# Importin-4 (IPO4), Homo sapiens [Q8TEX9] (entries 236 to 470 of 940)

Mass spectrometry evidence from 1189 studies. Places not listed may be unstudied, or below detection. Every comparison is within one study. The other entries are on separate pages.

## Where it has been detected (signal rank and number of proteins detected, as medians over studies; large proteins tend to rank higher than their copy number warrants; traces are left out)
  HUVEC	no. 1200 of 6500 (5 studies, 860 to 1800)
  HT-1080 cells	no. 1100 of 5000 (5 studies, 890 to 1700)
  Caco-2 cells	no. 1100 of 5200 (5 studies, 840 to 2000)
  liver endothelial cells	no. 1400 of 8400 (1 study)
  blood outgrowth endothelial cells	no. 1400 of 8300 (1 study)
  WPMY-1 cells	no. 860 of 3100 (1 study)
  JHOC-5 cells	no. 1300 of 6900 (2 studies, 960 to 1600)
  BE(2)-C cells	no. 1100 of 5400 (2 studies, 890 to 1400)
  Huh7 cells (Homo sapiens with Severe acute respiratory syndrome coronavirus 2)	no. 1400 of 7600 (1 study)
  iPSC-derived myoblasts	no. 1200 of 5700 (1 study)
  H1792 cells	no. 850 of 2900 (1 study)
  DLD-1 cells	no. 970 of 3800 (9 studies, middle half 870 to 1100)
  urothelial tumor cells	no. 960 of 3700 (1 study)
  Flp-In T-REx 293 cells	no. 1400 of 8300 (1 study)
  A431 cells	no. 1200 of 6200 (4 studies, 1100 to 2200)
  THP-1 cells	no. 1000 of 4400 (18 studies, middle half 750 to 1600)
  SK-N-BE(2)-C cells	no. 1100 of 4700 (1 study)
  H226 cells	no. 890 of 3100 (1 study)
  N/TERT keratinocytes	no. 1100 of 4700 (1 study)
  KM12SM cells	no. 1300 of 6700 (1 study)
  cardiac endothelial cells	no. 1500 of 8400 (1 study)
  MAST109 cells	no. 1500 of 8700 (1 study)
  Huh7 cells	no. 1300 of 6900 (13 studies, middle half 620 to 1600)
  KCNR cells	no. 1500 of 8700 (1 study)
  AsPC-1 cells	no. 1000 of 4000 (3 studies, 990 to 1700)
  LS174T cells	no. 1100 of 4700 (2 studies, 970 to 1200)
  B-ALL cells	no. 680 of 1800 (1 study)
  SW620 cells	no. 1100 of 5000 (6 studies, 360 to 1700)
  ES-2 cells	no. 1100 of 4800 (1 study)
  aortic smooth muscle cells	no. 1200 of 5300 (1 study)
  Caco-2 cells (Homo sapiens with Severe acute respiratory syndrome coronavirus 2)	no. 1200 of 5100 (4 studies, 880 to 1700)
  glioblastoma cells	no. 1300 of 6400 (5 studies, 720 to 2000)
  RMG-1 cells	no. 830 of 2500 (1 study)
  ERα-CALUX cells	no. 1100 of 4700 (1 study)
  A549 cells (Homo sapiens with Severe acute respiratory syndrome coronavirus 2)	no. 1000 of 4100 (4 studies, 570 to 1400)
  osteoblasts	no. 1400 of 7100 (1 study)
  THP-1 cells (Homo sapiens with Semliki Forest virus)	no. 1200 of 4900 (1 study)
  HCT116 cells	no. 1200 of 5300 (33 studies, middle half 1100 to 1500)
  AML cells	no. 1300 of 5700 (3 studies, 560 to 1300)
  C-28/I2 cells	no. 1000 of 3800 (1 study)
  HPNE cells	no. 1200 of 4900 (1 study)
  C-33 A cells	no. 620 of 1400 (1 study)
  NALM-6 cells	no. 1500 of 8100 (1 study)
  intracellular in epithelial cells (Pseudomonas aeruginosa with Homo sapiens)	no. 1100 of 4200 (1 study)
  HEK293A cells	no. 1100 of 4400 (1 study)
  HD-MB03 cells	no. 1100 of 4300 (2 studies, 990 to 1200)
  HEK293T cells (Homo sapiens with Human immunodeficiency virus 2)	no. 480 of 810 (1 study)
  iPSC-derived neural stem cells (Homo sapiens with Dengue virus)	no. 650 of 1500 (1 study)
  OPM-2 cells	no. 1500 of 8100 (1 study)
  intestinal epithelial cell monolayers	no. 1300 of 5500 (1 study)
  internal thoracic artery endothelial cells	no. 930 of 3000 (1 study)
  embryonic stem cells	no. 1400 of 7100 (6 studies, 290 to 2000)
  SK-MEL-28 cells	no. 1400 of 7000 (2 studies)
  NB1 cells	no. 1600 of 8300 (2 studies, 1400 to 1700)
  HMC3 cells	no. 1500 of 8100 (2 studies, 800 to 2300)
  MKN cells	no. 810 of 2200 (1 study)
  adipocytes	no. 940 of 3000 (1 study)
  cholangiocytes	no. 1500 of 7500 (1 study)
  HBEC3-KT cells	no. 1200 of 4600 (1 study)
  Ramos cells	no. 1200 of 4500 (5 studies, 500 to 1400)
  Calu-3 cells (Homo sapiens with Severe acute respiratory syndrome coronavirus 2)	no. 1500 of 7400 (4 studies, 880 to 1700)
  HMy2.C1R cells	no. 1500 of 7700 (1 study)
  mesenchymal stem cells	no. 1400 of 6300 (3 studies, 830 to 1700)
  KM12L4a cells	no. 1300 of 5600 (1 study)
  MDA-MB-231 cells	no. 1200 of 4600 (36 studies, middle half 920 to 1600)
  OE33 cells	no. 1200 of 4600 (2 studies, 390 to 2000)
  Huh7 xenograft tumor (Homo sapiens with Mus musculus)	no. 1200 of 4400 (1 study)
  trophoblast stem cells	no. 1300 of 5200 (2 studies, 1200 to 1300)
  SiHa cells (Homo sapiens with Human papillomavirus type 16)	no. 1100 of 3900 (1 study)
  iPSC-derived cardiomyocyte differentiation culture	no. 1200 of 4400 (1 study)
  SW480 cells	no. 1400 of 6500 (9 studies, middle half 1200 to 1700)
  iPSC-derived neuronal cells	no. 1600 of 7600 (1 study)
  A375R cells	no. 1300 of 5600 (1 study)
  EA.hy926 cells	no. 1600 of 7900 (2 studies, 1300 to 1900)
  hCMEC/D3 cells	no. 1300 of 5500 (2 studies, 790 to 1900)
  iPSC-derived astrocytes (Homo sapiens with JC polyomavirus)	no. 1600 of 7600 (1 study)
  VCaP cells	no. 1400 of 6300 (2 studies)
  SK-MEL-239 cells	no. 1200 of 4700 (1 study)
  CCRF-CEM cells	no. 1100 of 3600 (1 study)
  NCM460 cells	no. 670 of 1300 (1 study)
  iPSC-derived neural stem cells (Homo sapiens with Zika virus)	no. 700 of 1500 (1 study)
  GP2d cells	no. 1400 of 6200 (1 study)
  activated CD4+ T cells	no. 1100 of 3400 (1 study)
  myotubes	no. 840 of 2100 (1 study)
  Huh-7 Lunet cells	no. 950 of 2700 (1 study)
  MEL202 R625G-DEG cells	no. 1600 of 7900 (1 study)
  olfactory neuroepithelial cells	no. 1000 of 2900 (1 study)
  synovial fibroblasts	no. 1400 of 6000 (1 study)
  HT-29 cells	no. 1600 of 7100 (6 studies, 840 to 2100)
  patient-derived glioblastoma cells	no. 1200 of 4100 (1 study)
  coronary artery endothelial cells	no. 1200 of 3900 (2 studies, 990 to 1300)
  patient-derived tumoroids	no. 1500 of 6600 (1 study)
  pluripotent stem cells	no. 1400 of 5600 (1 study)
  urothelial tumoroids	no. 1200 of 3800 (1 study)
  VL-17A cells	no. 1500 of 6100 (1 study)
  OVSAHO cells	no. 1300 of 5000 (1 study)
  RERF-LC-KJ cells	no. 1100 of 3300 (1 study)
  iPSC-derived cardiomyocytes	no. 1500 of 6200 (5 studies, 1200 to 3300)
  LX-2 cells	no. 1600 of 7300 (2 studies, 1300 to 1900)
  colorectal cancer organoids	no. 1500 of 6300 (2 studies, 800 to 2200)
  NUGC cells	no. 900 of 2200 (1 study)
  KYSE-270 cells	no. 1700 of 8300 (1 study)
  LPS141 cells	no. 1600 of 6600 (1 study)
  THP-1 macrophages	no. 1300 of 4800 (9 studies, middle half 1000 to 1400)
  bone marrow stromal stem cells	no. 1200 of 3700 (1 study)
  bronchial epithelial cells (Homo sapiens with Severe acute respiratory syndrome-related coronavirus)	no. 1400 of 5400 (1 study)
  PC-3 and PC-3M cells	no. 1000 of 2600 (1 study)
  CHME3 cells	no. 1200 of 3800 (1 study)
  skin dermal-epidermal junction	no. 600 of 920 (1 study)
  OV81.2 cells	no. 1700 of 7200 (1 study)
  prostate cancer cells	no. 1800 of 8400 (2 studies, 1600 to 2000)
  HPAC cells	no. 970 of 2400 (3 studies, 690 to 1300)
  cancer cell lines	no. 1700 of 6900 (2 studies, 450 to 2800)
  CHLA-266 cells	no. 1000 of 2700 (1 study)
  TEX cells	no. 1600 of 6800 (1 study)
  iPSC-derived podocytes	no. 1200 of 3400 (1 study)
  HFF-1 cells	no. 1400 of 4700 (4 studies, 910 to 1900)
  oral squamous cell carcinoma	no. 1400 of 4600 (1 study)
  RPTEC/TERT1 cells	no. 1200 of 3300 (2 studies, 1100 to 1200)
  A-498 cells	no. 1500 of 5300 (2 studies, 1400 to 1500)
  lung	no. 1700 of 6700 (4 studies, 1400 to 3800)
  Calu-3 cells	no. 1700 of 7400 (2 studies, 1600 to 1800)
  H1688 cells	no. 940 of 2200 (1 study)
  kidney tubular epithelial cells	no. 1900 of 9200 (1 study)
  cancer-associated fibroblasts	no. 1700 of 6700 (2 studies, 1100 to 2200)
  Ishikawa cells	no. 1500 of 5400 (2 studies, 1100 to 1900)
  ACH-3P cells	no. 1000 of 2600 (1 study)
  iPSC-derived astrocytes	no. 1700 of 6900 (3 studies, 1700 to 3900)
  Hep3B2.1-7 cells	no. 1700 of 6600 (1 study)
  trophectoderm stem cells	no. 1100 of 3000 (1 study)
  SK-N-SH cells (Homo sapiens with West Nile virus)	no. 1200 of 3200 (1 study)
  HaCaT cells	no. 1000 of 2500 (9 studies, middle half 650 to 1100)
  Capan-2 cells	no. 1000 of 2400 (3 studies, 880 to 2100)
  bronchial epithelial cells (Homo sapiens with Severe acute respiratory syndrome coronavirus 2)	no. 1500 of 5400 (1 study)
  SU.86.86 cells	no. 1800 of 7900 (1 study)
  IMR-90 cells	no. 1800 of 7500 (1 study)
  SK-N-SH cells (Homo sapiens with Japanese encephalitis virus)	no. 1200 of 3200 (1 study)
  HPB-ALL cells	no. 1200 of 3200 (1 study)
  Merkel cell carcinoma xenograft tumor (Homo sapiens with Mus musculus)	no. 2100 of 11000 (1 study)
  pancreatic islets	no. 1600 of 5800 (2 studies, 1500 to 1700)
  LNCaP AI cells	no. 1700 of 6700 (1 study)
  NCI-H1568 cells	no. 1800 of 7200 (1 study)
  PEER cells	no. 1200 of 3400 (1 study)
  BT-549 cells	no. 1600 of 5900 (4 studies, 1300 to 2400)
  umbilical vein endothelial cells	no. 1600 of 5600 (4 studies, 1100 to 2400)
  Hs 766T cells	no. 960 of 2100 (1 study)
  small airway	no. 1100 of 2600 (1 study)
  head and neck squamous cell carcinoma tumor	no. 2000 of 9200 (1 study)
  renal proximal tubular epithelial cells (Homo sapiens with BK polyomavirus)	no. 1800 of 7500 (1 study)
  iPSC-derived cardioids	no. 1400 of 4600 (1 study)
  transplanted colon organoids	no. 1500 of 4700 (1 study)
  GAMG cells	no. 1800 of 7000 (2 studies, 1100 to 2500)
  2102Ep cells	no. 1200 of 3200 (1 study)
  MNT-1 cells	no. 1600 of 5800 (2 studies, 1200 to 2000)
  KARPAS-45 cells	no. 1200 of 3400 (1 study)
  SUIT-2 cells	no. 1000 of 2300 (2 studies, 850 to 1200)
  786-O cells	no. 930 of 1900 (2 studies, 510 to 1300)
  HFFF-TERT fibroblasts	no. 1800 of 6900 (2 studies, 1200 to 2400)
  skeletal muscle fibers	no. 1200 of 3200 (1 study)
  ACHN cells	no. 1300 of 3400 (1 study)
  MRC-5 cells	no. 1500 of 4700 (2 studies, 1300 to 1700)
  kidney cortex	no. 1700 of 6200 (1 study)
  HFFF-TERT fibroblasts (Homo sapiens with Vaccinia virus)	no. 1800 of 6900 (2 studies, 1200 to 2400)
  MD55A3 cells	no. 1900 of 7700 (1 study)
  CFPAC-1 cells	no. 1000 of 2200 (2 studies, 580 to 1400)
  A431/CCKBR cells	no. 1300 of 3500 (1 study)
  HFE cells	no. 890 of 1700 (1 study)
  SK-N-SH cells	no. 1300 of 3300 (1 study)
  iPSC-derived neurons	no. 1800 of 6800 (6 studies, 1100 to 3000)
  HK-2 cells (Homo sapiens with Severe acute respiratory syndrome coronavirus 2)	no. 1400 of 4300 (1 study)
  T24 cells	no. 1400 of 4400 (4 studies, 660 to 1600)
  differentiated neural progenitor cells	no. 1700 of 5900 (1 study)
  HFFF-TERT fibroblasts (Homo sapiens with Human betaherpesvirus 5)	no. 1800 of 7000 (2 studies, 1700 to 2000)
  SW48 cells	no. 1300 of 3400 (1 study)
  EBC-1 cells	no. 1900 of 7100 (1 study)
  SEM cells	no. 2000 of 8100 (1 study)
  SK-HEP-1 cells	no. 1300 of 3600 (1 study)
  MEG-01 cells	no. 1900 of 7300 (2 studies, 870 to 2900)
  aortic endothelial cells	no. 1700 of 6100 (2 studies, 1100 to 2400)
  iPSC-derived neural cells	no. 2000 of 8300 (1 study)
  BT-20 cells	no. 1700 of 6000 (2 studies, 1500 to 1900)
  MOLT-16 cells	no. 1300 of 3400 (1 study)
  hepatic stellate cells	no. 1800 of 6400 (1 study)
  SU-DIPGXIII cells	no. 1100 of 2600 (1 study)
  limbal epithelial stem cells	no. 1400 of 4100 (1 study)
  22Rv1 cells	no. 1600 of 5100 (8 studies, middle half 1300 to 1700)
  pancreatic ductal adenocarcinoma cells	no. 860 of 1400 (1 study)
  CaOV3 cells	no. 1600 of 5000 (1 study)
  Huh7 cells (Homo sapiens with MERS coronavirus)	no. 1900 of 6900 (1 study)
  iPSC-derived endothelial cells	no. 1900 of 6700 (1 study)
  granulosa cells	no. 1500 of 4600 (3 studies, 1400 to 1600)
  BT12 cells	no. 1100 of 2400 (1 study)
  keratinocytes	no. 1500 of 4100 (6 studies, 980 to 2300)
  differentiated neurons	no. 1300 of 3200 (1 study)
  ovarian carcinoma	no. 1500 of 4400 (1 study)
  AML blasts	no. 1700 of 5800 (2 studies, 910 to 2600)
  bronchial epithelial cells	no. 1400 of 3700 (3 studies, 1200 to 2100)
  RPMI-8226 cells	no. 1800 of 6200 (2 studies, 1400 to 2200)
  intestine	no. 1200 of 2600 (1 study)
  triple-negative breast cancer cells	no. 1100 of 2300 (1 study)
  451Lu cells	no. 1400 of 4000 (1 study)
  bone marrow mesenchymal progenitor cells	no. 1400 of 3500 (1 study)
  LN-18 cells	no. 1100 of 2300 (1 study)
  IGROV1 cells	no. 1700 of 5200 (1 study)
  foreskin fibroblasts	no. 1300 of 3000 (3 studies, 820 to 2000)
  HCT-15 cells	no. 1800 of 5900 (2 studies, 750 to 2800)
  lung adenocarcinoma cells	no. 2000 of 7100 (2 studies, 880 to 3000)
  air-liquid interface bronchial epithelial cultures (Homo sapiens with Rhinovirus C)	no. 1000 of 1900 (1 study)
  MM.1S cells	no. 1800 of 5600 (8 studies, middle half 1600 to 2300)
  renal proximal tubular epithelial cells	no. 2000 of 7500 (1 study)
  BeWo b30 cells	no. 1500 of 4000 (1 study)
  SUP-T1 cells	no. 1200 of 2700 (2 studies, 1100 to 1400)
  lung microvascular endothelial cells	no. 1600 of 4600 (1 study)
  HFF-1 cells (Homo sapiens with Human betaherpesvirus 5)	no. 1700 of 5100 (1 study)
  T47D cells	no. 1500 of 4300 (8 studies, middle half 1100 to 1800)
  stem cell-derived cerebral organoids	no. 1800 of 5600 (1 study)
  colon goblet cells	no. 2000 of 6800 (1 study)
  pancreas	no. 1600 of 4500 (5 studies, 1300 to 2700)
  Huh7 cells (Homo sapiens with SARS coronavirus)	no. 1900 of 6500 (1 study)
  glioma stem cells	no. 2000 of 7000 (3 studies, 1900 to 2000)
  RCC4 cells	no. 1900 of 6300 (1 study)
  epidermis	no. 1100 of 2300 (3 studies, 590 to 1200)
  exocrine pancreas	no. 1800 of 5800 (2 studies, 1400 to 2300)
  SK-N-SH cells (Homo sapiens with Severe acute respiratory syndrome coronavirus 2)	no. 1600 of 4600 (1 study)
  SiHa cells	no. 910 of 1400 (1 study)
  MCF7-TR cells	no. 860 of 1300 (1 study)
  HSB-2 cells	no. 1400 of 3300 (1 study)
  HGEK-16 gingival keratinocytes (Homo sapiens with Aggregatibacter actinomycetemcomitans)	no. 1400 of 3300 (1 study)
  P12-ICHIKAWA cells	no. 1400 of 3300 (1 study)
  honeycomb cyst airway	no. 1500 of 3500 (1 study)
  diffuse intrinsic pontine glioma cells	no. 1200 of 2600 (1 study)
  SK-OV-3 cells	no. 1600 of 4400 (4 studies, 1300 to 1800)
  TIG-3 cells	no. 2000 of 6700 (1 study)
  AC16 cells	no. 2000 of 6500 (2 studies, 1800 to 2200)
  T cells	no. 1500 of 3900 (6 studies, 210 to 2700)